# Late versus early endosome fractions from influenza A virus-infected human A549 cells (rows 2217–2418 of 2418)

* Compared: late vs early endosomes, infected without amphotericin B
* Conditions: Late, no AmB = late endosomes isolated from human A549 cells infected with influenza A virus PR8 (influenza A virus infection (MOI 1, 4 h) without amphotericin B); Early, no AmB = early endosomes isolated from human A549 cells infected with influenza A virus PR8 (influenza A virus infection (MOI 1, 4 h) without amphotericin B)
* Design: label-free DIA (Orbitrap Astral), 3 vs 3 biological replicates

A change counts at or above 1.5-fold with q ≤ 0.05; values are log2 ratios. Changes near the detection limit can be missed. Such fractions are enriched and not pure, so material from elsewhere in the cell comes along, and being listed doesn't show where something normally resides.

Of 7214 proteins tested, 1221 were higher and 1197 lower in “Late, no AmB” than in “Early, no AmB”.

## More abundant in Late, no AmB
symbol,protein,log2 fold change,replicates agreeing
CREB1,Cyclic AMP-responsive element-binding protein 1,+0.7,3/3
DAD1,Dolichyl-diphosphooligosaccharide--protein glycosyltransferase subunit DAD1,+0.7,3/3
STAT5A/STAT5B,Signal transducer and activator of transcription 5A,+0.7,3/3
GNB1,Guanine nucleotide-binding protein G(I)/G(S)/G(T) subunit beta-1,+0.7,3/3
CAPN1,Calpain-1 catalytic subunit,+0.7,3/3
KIFBP,KIF-binding protein,+0.7,3/3
ALDH1A1,Aldehyde dehydrogenase 1A1,+0.7,3/3
derp12,DERP12 (Dermal papilla derived protein 12),+0.7,3/3
GMDS,"GDP-mannose 4,6 dehydratase",+0.7,3/3
TMEM185A,Transmembrane protein 185A,+0.7,3/3
TPMT,Thiopurine S-methyltransferase,+0.7,3/3
SMARCA2,SWI/SNF-related matrix-associated actin-dependent regulator of chromatin subfamily A member 2,+0.7,3/3
ABCB10,"ATP-binding cassette sub-family B member 10, mitochondrial",+0.7,3/3
POLR2C,DNA-directed RNA polymerase II subunit RPB3,+0.7,3/3
C1QBP,"Complement component 1 Q subcomponent-binding protein, mitochondrial",+0.7,3/3
PLPP2,Phospholipid phosphatase 2,+0.7,3/3
EMP3,Epithelial membrane protein 3,+0.7,3/3
POLR2J/POLR2J2/POLR2J3,DNA-directed RNA polymerase II subunit RPB11-a,+0.7,3/3
PEF1,Peflin,+0.7,3/3
CPNE1,Copine-1,+0.7,3/3
SERPINB7,Serpin B7,+0.7,3/3
BICD1,Protein bicaudal D homolog 1,+0.7,3/3
ACACA,Acetyl-CoA carboxylase 1,+0.6,3/3
MTMR3,"Phosphatidylinositol-3,5-bisphosphate 3-phosphatase MTMR3",+0.6,3/3
SMARCA1,SWI/SNF-related matrix-associated actin-dependent regulator of chromatin subfamily A member 1,+0.6,3/3
PPAT,Amidophosphoribosyltransferase,+0.6,3/3
TUFM,"Elongation factor Tu, mitochondrial",+0.6,3/3
RAB2A,Ras-related protein Rab-2A,+0.6,3/3
SFN,14-3-3 protein sigma,+0.6,3/3
DHPS,Deoxyhypusine synthase,+0.6,3/3
CYLD,Ubiquitin carboxyl-terminal hydrolase CYLD,+0.6,3/3
ACYP1,Acylphosphatase-1,+0.6,3/3
CHAMP1,Chromosome alignment-maintaining phosphoprotein 1,+0.6,3/3
HDAC2,Histone deacetylase 2,+0.6,3/3
VPS54,Vacuolar protein sorting-associated protein 54,+0.6,3/3
MRPL50,Large ribosomal subunit protein mL50,+0.6,3/3
TPT1,Translationally-controlled tumor protein,+0.6,3/3
PAFAH1B3,Platelet-activating factor acetylhydrolase IB subunit alpha1,+0.6,3/3
GPI,Glucose-6-phosphate isomerase,+0.6,3/3
FOXK1,Forkhead box protein K1,+0.6,3/3
ULK3,Serine/threonine-protein kinase ULK3,+0.6,3/3
PSMG3,Proteasome assembly chaperone 3,+0.6,3/3
FURIN,Furin,+0.6,3/3
CXorf38,Uncharacterized protein CXorf38,+0.6,3/3
PRMT5,Protein arginine N-methyltransferase 5,+0.6,3/3
JMJD8,JmjC domain-containing protein 8,+0.6,3/3
NAPG,Gamma-soluble NSF attachment protein,+0.6,3/3
MEAK7,MTOR-associated protein MEAK7,+0.6,3/3
ACAD9,"Complex I assembly factor ACAD9, mitochondrial",+0.6,3/3
GALE,UDP-glucose 4-epimerase,+0.6,3/3
TBC1D5,TBC1 domain family member 5,+0.6,3/3
PRKCA,Protein kinase C alpha type,+0.6,3/3
SDHB,"Succinate dehydrogenase [ubiquinone] iron-sulfur subunit, mitochondrial",+0.6,3/3
LSS,Lanosterol synthase,+0.6,3/3
POLDIP2,Polymerase delta-interacting protein 2,+0.6,3/3
VPS45,Vacuolar protein sorting-associated protein 45,+0.6,3/3
AUH,"Methylglutaconyl-CoA hydratase, mitochondrial",+0.6,3/3
AP1G1,AP-1 complex subunit gamma-1,+0.6,3/3
PSEN1,Presenilin-1,+0.6,3/3
MOCOS,Molybdenum cofactor sulfurase,+0.6,3/3
PGP,Glycerol-3-phosphate phosphatase,+0.6,3/3
ANKFY1,Rabankyrin-5,+0.6,3/3
MPO,Myeloperoxidase,+0.6,3/3
ADK,Adenosine kinase,+0.6,3/3
PNPT1,"Polyribonucleotide nucleotidyltransferase 1, mitochondrial",+0.6,3/3
MON1A,Vacuolar fusion protein MON1 homolog A,+0.6,3/3
VAMP8,Vesicle-associated membrane protein 8,+0.6,3/3
UBE3C,Ubiquitin-protein ligase E3C,+0.6,3/3
ARRDC3,Arrestin domain-containing protein 3,+0.6,3/3
DAGLB,Diacylglycerol lipase-beta,+0.6,3/3
GSTO1,Glutathione S-transferase omega-1,+0.6,3/3
PDHB,"Pyruvate dehydrogenase E1 component subunit beta, mitochondrial",+0.6,3/3
GRHPR,Glyoxylate reductase/hydroxypyruvate reductase,+0.6,3/3
BAG1,BAG family molecular chaperone regulator 1,+0.6,3/3
NME1,Nucleoside diphosphate kinase A,+0.6,3/3
TJAP1,Tight junction-associated protein 1,+0.6,3/3
PITRM1,"Presequence protease, mitochondrial",+0.6,3/3
NSF,Vesicle-fusing ATPase,+0.6,3/3
TK1,"Thymidine kinase, cytosolic",+0.6,3/3
RRM2,Ribonucleoside-diphosphate reductase subunit M2,+0.6,3/3
KPNA3,Importin subunit alpha-4,+0.6,3/3
DAP3,Small ribosomal subunit protein mS29,+0.6,3/3
MAGOHB,Protein mago nashi homolog 2,+0.6,3/3
ZYG11B,Protein zyg-11 homolog B,+0.6,3/3
BRD8,Bromodomain-containing protein 8,+0.6,3/3
PLIN3,Perilipin-3,+0.6,3/3
GPD2,"Glycerol-3-phosphate dehydrogenase, mitochondrial",+0.6,3/3
MT-ATP6,ATP synthase F(0) complex subunit a,+0.6,3/3
TOLLIP,Toll-interacting protein,+0.6,3/3
SLC38A1,Sodium-coupled neutral amino acid symporter 1,+0.6,3/3
RHOC,Rho-related GTP-binding protein RhoC,+0.6,3/3
MAGED1,Melanoma-associated antigen D1,+0.6,3/3
HMG20A,High mobility group protein 20A,+0.6,3/3
NUP35,Nucleoporin NUP35,+0.6,3/3
TECPR2,Tectonin beta-propeller repeat-containing protein 2,+0.6,3/3
TTC5,Tetratricopeptide repeat protein 5,+0.6,3/3
SLC25A1,"Tricarboxylate transport protein, mitochondrial",+0.6,3/3
HMGB3,High mobility group protein B3,+0.6,3/3
TPRG1L,Tumor protein p63-regulated gene 1-like protein,+0.6,3/3
PDXDC1,Pyridoxal-dependent decarboxylase domain-containing protein 1,+0.6,3/3
TATDN1,Deoxyribonuclease TATDN1,+0.6,3/3
SAR1B,Small COPII coat GTPase SAR1B,+0.6,3/3
FNTA,Protein farnesyltransferase/geranylgeranyltransferase type-1 subunit alpha,+0.6,3/3
IKBKB,Inhibitor of nuclear factor kappa-B kinase subunit beta,+0.6,3/3
QTRT1,Queuine tRNA-ribosyltransferase catalytic subunit 1,+0.6,3/3
PAXX,Protein PAXX,+0.6,3/3
BLOC1S3,Biogenesis of lysosome-related organelles complex 1 subunit 3,+0.6,3/3
SAR1A,Small COPII coat GTPase SAR1A,+0.6,3/3
UBR2,E3 ubiquitin-protein ligase UBR2,+0.6,3/3
TTLL12,Tubulin--tyrosine ligase-like protein 12,+0.6,3/3
CA2,Carbonic anhydrase 2,+0.6,3/3
TBL1X,F-box-like/WD repeat-containing protein TBL1X,+0.6,3/3
LONP1,"Lon protease homolog, mitochondrial",+0.6,3/3
HSD17B10,3-hydroxyacyl-CoA dehydrogenase type-2,+0.6,3/3
TGOLN2,Trans-Golgi network integral membrane protein 2,+0.6,3/3
IRF3,Interferon regulatory factor 3,+0.6,3/3
MVB12A,Multivesicular body subunit 12A,+0.6,3/3
RPS6KA1,Ribosomal protein S6 kinase alpha-1,+0.6,3/3
PKM,Pyruvate kinase PKM,+0.6,3/3
ABCF3,ATP-binding cassette sub-family F member 3,+0.6,3/3
MRPL1,Large ribosomal subunit protein uL1m,+0.6,3/3
GJB3,Gap junction beta-3 protein,+0.6,3/3
TRIM14,Tripartite motif-containing protein 14,+0.6,3/3
AKR1A1,Aldo-keto reductase family 1 member A1,+0.6,3/3
TARS1,"Threonine--tRNA ligase 1, cytoplasmic",+0.6,3/3
FIS1,Mitochondrial fission 1 protein,+0.6,3/3
TAGLN,Transgelin,+0.6,3/3
SLC36A4,Neutral amino acid uniporter 4,+0.6,3/3
MRE11,Double-strand break repair protein MRE11,+0.6,3/3
NIPSNAP2,Protein NipSnap homolog 2,+0.6,3/3
RAB8A,Ras-related protein Rab-8A,+0.6,3/3
SYTL2,Synaptotagmin-like protein 2,+0.6,3/3
AARSD1,Alanyl-tRNA editing protein Aarsd1,+0.6,3/3
TPD52,Tumor protein D52,+0.6,3/3
TREX2,Three prime repair exonuclease 2,+0.6,3/3

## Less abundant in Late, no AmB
symbol,name,log2 fold change,replicates agreeing
LMTK2,Serine/threonine-protein kinase LMTK2,-0.6,3/3
TCEA1,Transcription elongation factor A protein 1,-0.6,3/3
RPL34,Large ribosomal subunit protein eL34,-0.6,3/3
L1CAM,Neural cell adhesion molecule L1,-0.6,3/3
VMA22,Vacuolar ATPase assembly protein VMA22,-0.6,3/3
SEMA4D,Semaphorin-4D,-0.6,3/3
TMTC3,Protein O-mannosyl-transferase TMTC3,-0.6,3/3
SRPRA,Signal recognition particle receptor subunit alpha,-0.6,3/3
ACTR1B,Beta-centractin,-0.6,3/3
FAM83H,Protein FAM83H,-0.6,3/3
SGPL1,Sphingosine-1-phosphate lyase 1,-0.6,3/3
RPL27A,Large ribosomal subunit protein uL15,-0.6,3/3
SNX15,Sorting nexin-15,-0.6,3/3
RPL14,Large ribosomal subunit protein eL14,-0.6,3/3
FARSA,Phenylalanine--tRNA ligase alpha subunit,-0.6,3/3
EIF2S2,Eukaryotic translation initiation factor 2 subunit 2,-0.6,3/3
SEC24A,Protein transport protein Sec24A,-0.6,3/3
GPC1,Glypican-1,-0.6,3/3
EI24,Etoposide-induced protein 2.4 homolog,-0.6,3/3
NARS1,"Asparagine--tRNA ligase, cytoplasmic",-0.6,3/3
PMEPA1,Protein TMEPAI,-0.6,3/3
HNRNPU,Heterogeneous nuclear ribonucleoprotein U,-0.6,3/3
SART1,U4/U6.U5 tri-snRNP-associated protein 1,-0.6,3/3
RPS17,Small ribosomal subunit protein eS17,-0.6,3/3
ACTR2,Actin-related protein 2,-0.6,3/3
CELSR2,Cadherin EGF LAG seven-pass G-type receptor 2,-0.6,3/3
DENND1A,DENN domain-containing protein 1A,-0.6,3/3
RPL36,Large ribosomal subunit protein eL36,-0.6,3/3
FRYL,Protein furry homolog-like,-0.6,3/3
MTREX,Exosome RNA helicase MTR4,-0.6,3/3
PUS7,Pseudouridylate synthase 7 homolog,-0.6,3/3
SF3B4,Splicing factor 3B subunit 4,-0.6,3/3
WASHC2A,WASH complex subunit 2A,-0.6,3/3
NDE1,Nuclear distribution protein nudE homolog 1,-0.6,3/3
GALNT13,Polypeptide N-acetylgalactosaminyltransferase 13,-0.6,3/3
PRRC2A,Protein PRRC2A,-0.6,3/3
PRR11,Proline-rich protein 11,-0.6,3/3
ARPC1A,Actin-related protein 2/3 complex subunit 1A,-0.6,3/3
SLC9A7,Sodium/hydrogen exchanger 7,-0.6,3/3
SRSF11,Serine/arginine-rich splicing factor 11,-0.6,3/3
TRMT6,tRNA (adenine(58)-N(1))-methyltransferase non-catalytic subunit TRM6,-0.6,3/3
GTPBP1,GTP-binding protein 1,-0.6,3/3
BLTP1,Bridge-like lipid transfer protein family member 1,-0.6,3/3
HNRNPM,Heterogeneous nuclear ribonucleoprotein M,-0.6,3/3
YTHDF3,YTH domain-containing family protein 3,-0.6,3/3
ARF5,ADP-ribosylation factor 5,-0.6,3/3
RRP15,RRP15-like protein,-0.6,3/3
SRSF7,Serine/arginine-rich splicing factor 7,-0.6,3/3
DHX9,ATP-dependent RNA helicase A,-0.6,3/3
WBP11,WW domain-binding protein 11,-0.6,3/3
WASL,Actin nucleation-promoting factor WASL,-0.6,3/3
C6orf120,UPF0669 protein C6orf120,-0.6,3/3
MARCHF5,E3 ubiquitin-protein ligase MARCHF5,-0.6,3/3
XXYLT1,Xyloside xylosyltransferase 1,-0.6,3/3
DDX56,Probable ATP-dependent RNA helicase DDX56,-0.6,3/3
PRKD2,Serine/threonine-protein kinase D2,-0.6,3/3
BOP1,Ribosome biogenesis protein BOP1,-0.6,3/3
DNAJC1,DnaJ homolog subfamily C member 1,-0.6,3/3
HDGFL2,Hepatoma-derived growth factor-related protein 2,-0.6,3/3
TMEM131,Transmembrane protein 131,-0.6,3/3
B7Z506,Integrin beta,-0.6,3/3
LPGAT1,Acyl-CoA:lysophosphatidylglycerol acyltransferase 1,-0.6,3/3
POP7,Ribonuclease P protein subunit p20,-0.6,3/3
RCC2,Protein RCC2,-0.6,3/3
SNTB1,Beta-1-syntrophin,-0.6,3/3
DDX17,Probable ATP-dependent RNA helicase DDX17,-0.6,3/3
TMEM67,Meckelin,-0.6,3/3